# Caenorhabditis elegans Spectrin beta chain (unc-70)

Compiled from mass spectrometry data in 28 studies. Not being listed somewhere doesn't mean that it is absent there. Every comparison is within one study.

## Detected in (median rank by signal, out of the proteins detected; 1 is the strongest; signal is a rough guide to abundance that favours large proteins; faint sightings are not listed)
  young adult [no. 210 of 3000 (4 studies, 56 to 630)]
  whole animal [no. 310 of 3300 (4 studies, 270 to 970)]
  whole organism [no. 380 of 4100 (6 studies, 210 to 810)]
  whole worm [no. 350 of 1400 (1 study)]
  L4 larva [no. 410 of 1700 (1 study)]
  larva [no. 620 of 3300 (1 study)]
  intestine [no. 560 of 2100 (1 study)]
  dauer larva [no. 710 of 3100 (1 study)]
  whole body [no. 990 of 5100 (5 studies, 430 to 1100)]
  embryo [no. 620 of 1900 (1 study)]
  adult worm [no. 1100 of 2100 (1 study)]

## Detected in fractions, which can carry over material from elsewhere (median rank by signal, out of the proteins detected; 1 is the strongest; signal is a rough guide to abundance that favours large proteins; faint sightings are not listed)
  whole-animal lysate, insoluble fraction [no. 300 of 2700 (1 study)]
  whole animal, insoluble fraction [no. 420 of 3900 (1 study)]
  whole animal, polysomes [no. 370 of 2900 (1 study)]
  larva, soluble fraction [no. 220 of 790 (1 study)]
  whole-animal lysate, soluble fraction [no. 550 of 4000 (1 study)]

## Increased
  GCN1 mutant vs wild type, young, in polysome fraction of Caenorhabditis elegans: 1.5-fold (n=3)
  adult day 12 vs adult day 2, both control RNAi, in whole adult Caenorhabditis elegans worms fed E. coli HT115: 1.8-fold (n=5)
  metformin (100 mM) vs untreated, in wild-type worms, in whole wild-type Caenorhabditis elegans worms grown on E. coli: 1.5-fold (n=3)

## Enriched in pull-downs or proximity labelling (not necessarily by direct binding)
  anti-Lys48-linked polyubiquitin IP vs anti-FLAG control IP, in immunoprecipitates from wild-type Caenorhabditis elegans at day 5 of adulthood: 83-fold (n=3)
  TurboID::PRG-1 pull-down vs TurboID::PIE-1 3'UTR control, in TurboID proximity-labelling pull-downs from adult Caenorhabditis elegans: 3.4-fold (n=3)

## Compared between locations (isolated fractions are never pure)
  gonad vs intestine, single-worm tissue, in Caenorhabditis elegans: 110-fold lower (n=6)
  gonad vs intestine, tissue pooled from five worms, in Caenorhabditis elegans: 310-fold lower (n=4)